== eIF3-S4-1 – Eukaryotic translation initiation factor 3 subunit G, Aedes aegypti ==

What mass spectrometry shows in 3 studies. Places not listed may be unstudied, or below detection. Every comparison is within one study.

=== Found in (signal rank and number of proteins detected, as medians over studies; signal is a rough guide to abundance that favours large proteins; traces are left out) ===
- Aag-2 cells (Aedes aegypti with Chikungunya virus) [#160 of 1300 (1 study)]
- Aag-2 cells [#200 of 1400 (1 study)]
- midgut [#520 of 2900 (1 study)]
- testis (Aedes aegypti with Wolbachia pipientis) [#1600 of 2400 (1 study)]